Title: rps-16, Small ribosomal subunit protein uS9, Caenorhabditis elegans

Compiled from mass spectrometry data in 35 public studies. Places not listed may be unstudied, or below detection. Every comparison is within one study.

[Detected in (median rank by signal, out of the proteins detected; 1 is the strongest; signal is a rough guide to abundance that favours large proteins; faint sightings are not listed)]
- whole body  no. 48 of 4900 (10 studies, middle half 35 to 150)
- gonad  no. 38 of 2500 (1 study)
- larva  no. 51 of 3300 (1 study)
- L4 larva  no. 60 of 3800 (2 studies, 46 to 73)
- embryo  no. 45 of 1900 (1 study)
- adult worm  no. 55 of 2100 (1 study)
- gravid adult  no. 77 of 3400 (1 study)
- intestine  no. 66 of 2100 (1 study)
- whole organism  no. 95 of 4100 (6 studies, 29 to 200)
- young adult  no. 93 of 3000 (4 studies, 28 to 310)
- germline  no. 47 of 720 (1 study)
- whole animal  no. 170 of 4700 (4 studies, 54 to 590)
- whole worm  no. 100 of 1400 (1 study)
- dauer larva  no. 160 of 3100 (1 study)

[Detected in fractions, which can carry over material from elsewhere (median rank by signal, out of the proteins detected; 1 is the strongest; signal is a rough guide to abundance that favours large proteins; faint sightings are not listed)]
- L4 larva, mitochondria  no. 43 of 5900 (1 study)
- whole animal, polysomes  no. 43 of 2900 (1 study)
- whole animal, insoluble fraction  no. 62 of 3900 (1 study)
- whole-animal lysate, insoluble fraction  no. 120 of 2700 (1 study)
- whole-animal lysate, soluble fraction  no. 190 of 4000 (1 study)
- larva, soluble fraction  no. 140 of 790 (1 study)

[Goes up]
- whole daf-2(e1370) mutant Caenorhabditis elegans larvae; L3 larvae (exiting dauer) vs dauer larvae: 2.8x (n=3)
- insoluble fraction of lysate from non-synchronized hsp-17 deletion Caenorhabditis elegans heated at 37 °C; added Hsp16.2 vs no added chaperone: 3.6x (n=4)

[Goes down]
- single whole adult Caenorhabditis elegans worms; adult day 10 vs adult day 1: 3.5x (n=10)
- single whole adult Caenorhabditis elegans worms; adult day 5 vs adult day 1: 3.7x (n=11)
- whole adult C. elegans worms; day 5 vs day 1 of adulthood, wild type: 3.2x (n=4)
- whole adult C. elegans worms; day 15 vs day 1 of adulthood, wild type: 3.3x (n=4)
- whole adult Caenorhabditis elegans worms fed E. coli HT115; tif-1A RNAi vs control RNAi at adult day 12: 1.8x (n=5)
- whole adult Caenorhabditis elegans worms fed E. coli HT115; adult day 12 vs adult day 2, both control RNAi: 2x (n=5)